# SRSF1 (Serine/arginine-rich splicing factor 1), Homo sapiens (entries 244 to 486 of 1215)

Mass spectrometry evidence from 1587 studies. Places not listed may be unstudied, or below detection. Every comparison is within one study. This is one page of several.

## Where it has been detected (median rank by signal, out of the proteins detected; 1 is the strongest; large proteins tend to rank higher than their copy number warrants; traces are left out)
  striatum [#110 of 840 (1 study)]
  HMy2.C1R cells [#330 of 7700 (1 study)]
  JHOC-5 cells [#310 of 6900 (2 studies, 230 to 400)]
  Ewing sarcoma cells [#320 of 7300 (1 study)]
  iPSC-derived cardioids [#260 of 4600 (1 study)]
  MOLM-13 cells [#260 of 4800 (4 studies, 100 to 390)]
  Ramos cells [#260 of 4500 (5 studies, 140 to 590)]
  pheochromocytoma cells [#230 of 3600 (1 study)]
  T47D cells [#250 of 4300 (8 studies, middle half 200 to 480)]
  osteosarcoma cells [#320 of 7100 (1 study)]
  MM.1S cells [#290 of 5600 (8 studies, middle half 230 to 350)]
  OCI-AML5 cells [#290 of 5900 (1 study)]
  colorectal cancer organoids [#260 of 4600 (4 studies, 200 to 380)]
  A549 cells [#300 of 6200 (30 studies, middle half 230 to 480)]
  astrocytes (Homo sapiens with Human immunodeficiency virus 1 with Severe acute respiratory syndrome coronavirus 2) [#290 of 5600 (1 study)]
  Jurkat cells [#270 of 5000 (20 studies, middle half 180 to 340)]
  ChiPS4 cells [#240 of 3900 (1 study)]
  LNCaP AI cells [#320 of 6700 (1 study)]
  Panc-1 cells [#290 of 5600 (8 studies, middle half 230 to 390)]
  T-ALL cells [#270 of 4800 (2 studies, 130 to 410)]
  ME-1 cells [#300 of 5800 (1 study)]
  SK-MEL-147 cells [#350 of 8000 (1 study)]
  blood outgrowth endothelial cells [#360 of 8300 (1 study)]
  OMM2.5 cells [#230 of 3400 (1 study)]
  H1299 cells [#330 of 7300 (3 studies, 99 to 520)]
  skin tumor [#320 of 6500 (1 study)]
  LOUCY cells [#240 of 3600 (1 study)]
  143B cells [#260 of 4500 (1 study)]
  PLB-985 cells [#300 of 5900 (1 study)]
  PL-21 cells [#300 of 5700 (1 study)]
  NCI-H1568 cells [#330 of 7200 (1 study)]
  HT-29 cells [#330 of 7100 (6 studies, 220 to 880)]
  fibroblasts [#300 of 5700 (6 studies, 83 to 780)]
  SET-2 cells [#310 of 5900 (1 study)]
  A431/CCKBR cells [#240 of 3500 (1 study)]
  U-937 cells [#280 of 4900 (7 studies, 210 to 1100)]
  hCMEC/D3 cells [#300 of 5500 (2 studies, 240 to 360)]
  LS174T cells [#280 of 4700 (2 studies, 220 to 340)]
  THP-1 cells (Homo sapiens with Semliki Forest virus) [#280 of 4900 (1 study)]
  KMS-34 cells [#280 of 4700 (1 study)]
  CD34+ bone marrow cells [#260 of 4100 (1 study)]
  MDA-MB-435 cells [#180 of 2000 (1 study)]
  NB4 cells [#290 of 4900 (2 studies, 280 to 290)]
  SK-MEL-239 cells [#280 of 4700 (1 study)]
  T cells [#250 of 3700 (7 studies, 57 to 360)]
  AGS cells [#300 of 5300 (3 studies, 120 to 330)]
  IMR-32 cells [#230 of 3200 (1 study)]
  OV81.2 cells [#350 of 7200 (1 study)]
  HUVEC-CS cells [#320 of 5900 (1 study)]
  regulatory T cells [#230 of 3100 (1 study)]
  SK-MEL-28 cells [#350 of 7000 (2 studies, 340 to 350)]
  jejunal enteroids [#340 of 6700 (1 study)]
  GSC456 glioblastoma stem cells [#350 of 7000 (1 study)]
  BPH1 cells [#170 of 1600 (1 study)]
  KARPAS-45 cells [#240 of 3400 (1 study)]
  metastatic tumor [#190 of 2100 (1 study)]
  COR-L24 cells [#390 of 8500 (1 study)]
  IMR-90 cells [#370 of 7500 (1 study)]
  JeKo-1 cells [#320 of 5500 (1 study)]
  liver sinusoidal endothelial cells [#350 of 6800 (1 study)]
  ALL-SIL cells [#240 of 3300 (1 study)]
  RH36 cells [#280 of 4300 (1 study)]
  NCI-H1975 cells [#320 of 5500 (2 studies, 280 to 350)]
  MCF7 and T47D cells [#370 of 7400 (1 study)]
  SW1463 cells [#400 of 8600 (1 study)]
  MDA-MB-468 cells [#320 of 5600 (5 studies, 200 to 550)]
  C-28/I2 cells [#270 of 3800 (1 study)]
  NCI-H660 cells [#420 of 9500 (1 study)]
  Caco-2 cells (Homo sapiens with Severe acute respiratory syndrome coronavirus 2) [#310 of 5100 (4 studies, 260 to 360)]
  cardiac organoids [#320 of 5200 (2 studies, 230 to 400)]
  HMEC-1 cells [#250 of 3300 (1 study)]
  MO3.13 cells [#180 of 1700 (3 studies, 49 to 200)]
  H1688 cells [#200 of 2200 (1 study)]
  MCF7 cells [#280 of 4000 (38 studies, middle half 140 to 340)]
  patient-derived glioblastoma cells [#280 of 4100 (1 study)]
  MV4-11 cells [#350 of 6300 (6 studies, 180 to 860)]
  NIH:OVCAR-3 cells [#310 of 4900 (1 study)]
  BT-20 cells [#340 of 6000 (2 studies, 250 to 430)]
  lung adenocarcinoma cells [#330 of 5600 (3 studies, 220 to 570)]
  low-density neutrophils [#250 of 3200 (1 study)]
  HSMM-C3 cells [#280 of 4100 (1 study)]
  HCT116 cells [#320 of 5100 (34 studies, middle half 220 to 390)]
  NCM460 cells [#160 of 1300 (1 study)]
  CD4+ CAR-T cells [#320 of 5100 (1 study)]
  epidermis of skin equivalent [#270 of 3700 (1 study)]
  dermal microvascular endothelial cells [#370 of 6700 (2 studies, 360 to 370)]
  CD3+ T cells [#250 of 3100 (1 study)]
  ES-2 cells [#310 of 4800 (1 study)]
  craniopharyngioma [#270 of 3600 (1 study)]
  exocrine pancreas [#340 of 5800 (2 studies, 94 to 590)]
  NALM-6 cells [#410 of 8100 (1 study)]
  bone marrow plasma cells [#320 of 4900 (2 studies, 280 to 350)]
  SUM159PT cells [#340 of 5600 (6 studies, 84 to 590)]
  cerebellar cortex [#130 of 790 (1 study)]
  OE33 cells [#310 of 4600 (2 studies, 300 to 310)]
  skin-derived mast cells [#290 of 4100 (1 study)]
  iPSC-derived neural stem cells [#180 of 1500 (1 study)]
  MEL202 R625G-DEG cells [#410 of 7900 (1 study)]
  BT40 cells [#310 of 4600 (1 study)]
  pericytes (Homo sapiens with Severe acute respiratory syndrome coronavirus 2) [#370 of 6500 (1 study)]
  aortic endothelial cells [#370 of 6100 (2 studies, 240 to 500)]
  WaGa cells (Homo sapiens with Merkel cell polyomavirus) [#300 of 4200 (1 study)]
  A375 cells [#350 of 5600 (16 studies, middle half 280 to 450)]
  dorsal subventricular zone [#130 of 770 (1 study)]
  astrocytes (Homo sapiens with Severe acute respiratory syndrome coronavirus 2) [#350 of 5600 (1 study)]
  P12-ICHIKAWA cells [#270 of 3300 (1 study)]
  SK-N-BE(2) cells [#380 of 6600 (2 studies, 210 to 550)]
  cerebellar white matter [#140 of 890 (1 study)]
  honeycomb cyst airway [#280 of 3500 (1 study)]
  UMRC-2 cells [#230 of 2400 (1 study)]
  OCI-AML3 cells [#310 of 4300 (3 studies, 300 to 2600)]
  KBM-7 cells [#410 of 7500 (1 study)]
  H4 cells [#340 of 5100 (1 study)]
  HepAD38 cells [#320 of 4400 (1 study)]
  iPSC-derived neural stem cells (Homo sapiens with Zika virus) [#180 of 1500 (1 study)]
  tumor [#380 of 6200 (1 study)]
  HSB-2 cells [#280 of 3300 (1 study)]
  naive B cells [#270 of 3300 (2 studies, 260 to 290)]
  conventional CD4+ T cells [#260 of 3000 (1 study)]
  HPNE cells [#340 of 4900 (1 study)]
  HFFF-TERT fibroblasts (Homo sapiens with human cytomegalovirus) [#370 of 5800 (1 study)]
  U1 cells (Homo sapiens with Human immunodeficiency virus 1) [#390 of 6400 (1 study)]
  SK-OV-3 cells [#280 of 3400 (6 studies, 70 to 450)]
  CCRF-CEM cells [#300 of 3600 (1 study)]
  SNU-C5 cells [#440 of 8000 (1 study)]
  SNU-C5 cells (Homo sapiens with Escherichia coli) [#470 of 9100 (1 study)]
  HBLAK cells [#240 of 2400 (1 study)]
  RERF-LC-KJ cells [#280 of 3300 (1 study)]
  LN-18 cells [#240 of 2300 (1 study)]
  cultured adipocytes [#380 of 6000 (1 study)]
  LNCaP cells [#350 of 5000 (8 studies, middle half 280 to 430)]
  DLD-1 cells [#310 of 3800 (9 studies, middle half 180 to 340)]
  SK-HEP-1 cells [#300 of 3600 (1 study)]
  Calu-3 cells (Homo sapiens with Severe acute respiratory syndrome coronavirus 2) [#430 of 7400 (4 studies, 240 to 880)]
  KM12L4a cells [#380 of 5600 (1 study)]
  enteroids [#400 of 6300 (1 study)]
  MKL-1 cells (Homo sapiens with Merkel cell polyomavirus) [#320 of 3900 (1 study)]
  RKO cells [#370 of 5200 (9 studies, middle half 280 to 480)]
  Huh7 cells (Homo sapiens with Dengue virus) [#220 of 1800 (1 study)]
  THP-1 macrophages [#290 of 3200 (11 studies, middle half 220 to 470)]
  neural retina [#140 of 810 (1 study)]
  HUVEC [#400 of 6300 (6 studies, 230 to 890)]
  PEER cells [#300 of 3400 (1 study)]
  cancer cell lines [#430 of 6900 (2 studies, 300 to 550)]
  2102Ep cells [#290 of 3200 (1 study)]
  glioblastoma stem cells [#280 of 2900 (2 studies, 180 to 380)]
  HT-1080 cells [#370 of 5000 (5 studies, 160 to 550)]
  lentoid bodies [#480 of 8700 (1 study)]
  ARPE-19 cells [#420 of 6600 (2 studies, 360 to 480)]
  SF188 cells [#270 of 2800 (1 study)]
  entorhinal cortex [#360 of 4800 (1 study)]
  OVSAHO cells [#370 of 5000 (1 study)]
  ascending colon [#250 of 2300 (1 study)]
  22Rv1 cells [#370 of 5100 (9 studies, middle half 290 to 520)]
  A673 cells [#400 of 5900 (2 studies, 270 to 540)]
  metastatic pancreatic ductal adenocarcinoma tumor [#440 of 7000 (1 study)]
  MUTZ-3 cells [#340 of 4200 (1 study)]
  A549 cells (Homo sapiens with Human adenovirus C serotype 5) [#390 of 5600 (1 study)]
  293T cells (Homo sapiens with Severe acute respiratory syndrome coronavirus 2) [#460 of 7600 (1 study)]
  naive pluripotent stem cells [#340 of 4300 (1 study)]
  pericytes (Homo sapiens with Human immunodeficiency virus 1 with Severe acute respiratory syndrome coronavirus 2) [#420 of 6500 (1 study)]
  SUIT-2 cells [#250 of 2300 (2 studies, 210 to 300)]
  breast tumor [#320 of 3700 (8 studies, middle half 270 to 390)]
  SCC61 cells [#300 of 3300 (1 study)]
  GP2d cells [#420 of 6200 (1 study)]
  liver metastasis [#450 of 7000 (1 study)]
  OCI-Ly1 cells [#480 of 7900 (1 study)]
  iPSC-derived retinal pigment epithelium [#470 of 7600 (1 study)]
  Huh7 cells (Homo sapiens with Zika virus) [#230 of 1800 (1 study)]
  subplate [#160 of 830 (1 study)]
  tumor pericytes [#400 of 5600 (1 study)]
  lung airway cells [#210 of 1500 (1 study)]
  MCF10A cells [#320 of 3400 (11 studies, middle half 230 to 430)]
  SiHa cells (Homo sapiens with Human papillomavirus type 16) [#340 of 3900 (1 study)]
  melanoma tumor [#280 of 2700 (1 study)]
  giant cell tumor of bone cells [#460 of 7000 (1 study)]
  small airway [#280 of 2600 (1 study)]
  SKOV3-IP1 cells [#440 of 6300 (1 study)]
  bladder cancer cell lines [#380 of 4900 (1 study)]
  blastocyst [#420 of 5800 (1 study)]
  perirhinal cortex [#390 of 4900 (1 study)]
  cancer-associated fibroblasts [#450 of 6700 (2 studies, 310 to 590)]
  MOLT-16 cells [#320 of 3400 (1 study)]
  WPMY-1 cells [#310 of 3100 (1 study)]
  TIG-3 cells [#460 of 6700 (1 study)]
  MDA-MB-231 cells [#360 of 4100 (40 studies, middle half 210 to 450)]
  CD8+ T cells [#270 of 2400 (4 studies, 220 to 330)]
  UM-UC-3 cells [#370 of 4100 (2 studies, 300 to 430)]
  PC-3 cells [#440 of 5800 (10 studies, middle half 340 to 800)]
  embryo [#200 of 1200 (1 study)]
  duodenum [#210 of 1300 (2 studies, 160 to 260)]
  U-87 MG cells [#420 of 5200 (4 studies, 130 to 1700)]
  mature monocyte-derived dendritic cells [#360 of 3800 (1 study)]
  colorectal adenoma [#420 of 5200 (2 studies, 360 to 480)]
  T24 cells [#380 of 4400 (4 studies, 210 to 430)]
  intrahepatic cholangiocarcinoma cell lines [#300 of 2700 (1 study)]
  thyroid [#260 of 1900 (1 study)]
  GAMG cells [#490 of 7000 (2 studies, 350 to 620)]
  lung microvascular endothelial cells [#400 of 4600 (1 study)]
  iPSC-derived midbrain dopaminergic neurons [#480 of 6800 (2 studies, 200 to 770)]
  jejunal enterocytes [#460 of 6200 (1 study)]
  trophoblast stem cells [#420 of 5200 (2 studies, 240 to 610)]
  SW48 cells [#340 of 3400 (1 study)]
  iPSC-derived neural stem cells (Homo sapiens with Dengue virus) [#230 of 1500 (1 study)]
  RPTEC/TERT1 cells [#340 of 3300 (2 studies)]
  pancreatic islets [#410 of 4700 (3 studies, 300 to 780)]
  SaOS-2 cells [#440 of 5400 (2 studies, 140 to 740)]
  iPSC-derived myoblasts [#450 of 5700 (1 study)]
  THP-1 cells (Homo sapiens with Mycobacterium marinum) [#330 of 3100 (1 study)]
  293T cells [#440 of 5400 (2 studies, 400 to 480)]
  induced regulatory T cells [#350 of 3500 (1 study)]
  HCCLM3 cells [#460 of 5800 (1 study)]
  fibroblasts (Homo sapiens with Murine respirovirus) [#510 of 7300 (1 study)]
  Capan-2 cells [#300 of 2400 (3 studies, 240 to 320)]
  KM12 cells [#450 of 5500 (2 studies, 30 to 860)]
  mature monocyte-derived dendritic cells (Homo sapiens with human herpesvirus 2) [#380 of 3800 (1 study)]
  exocrine pancreas parenchyma [#300 of 2500 (1 study)]
  jejunal mucosa [#490 of 6400 (1 study)]
  bile duct [#320 of 2800 (2 studies, 180 to 460)]
  A549 cells (Homo sapiens with Influenza B virus) [#450 of 5300 (1 study)]
  A549-ACE2 cells (Homo sapiens with Severe acute respiratory syndrome coronavirus 2) [#470 of 5700 (3 studies, 300 to 790)]
  mesenchymal stem cells [#430 of 4800 (4 studies, 220 to 580)]
  limbal epithelial stem cells [#400 of 4100 (1 study)]
  nasal mucosa [#390 of 4000 (1 study)]
  HaCaT cells [#300 of 2300 (10 studies, middle half 270 to 340)]
  CuFi-5 cells [#380 of 3700 (1 study)]
  PNT1A cells [#460 of 5300 (1 study)]
  pancreatic tumor epithelium [#360 of 3200 (1 study)]
  HPAF-II cells [#390 of 3800 (2 studies, 310 to 470)]
  OVCAR-8 cells [#490 of 6000 (3 studies, 280 to 850)]
  OE19 cells [#360 of 3200 (1 study)]
  T2 cells [#440 of 4700 (1 study)]
  JJN-3 cells [#580 of 8400 (1 study)]
  prostate cancer organoids [#540 of 7100 (1 study)]
  HLE-B3 cells [#430 of 4600 (1 study)]
  low-grade serous ovarian carcinoma cell lines [#470 of 5500 (1 study)]
  CaOV3 cells [#460 of 5000 (1 study)]
  A1847 cells [#430 of 4400 (1 study)]
  iPSC-derived microglia [#450 of 4800 (4 studies, 320 to 950)]
  kidney tubules [#450 of 5000 (1 study)]
  H1975 cells [#350 of 3000 (1 study)]
  LM3 cells [#470 of 5300 (1 study)]
  kidney tubular epithelial cells [#620 of 9200 (1 study)]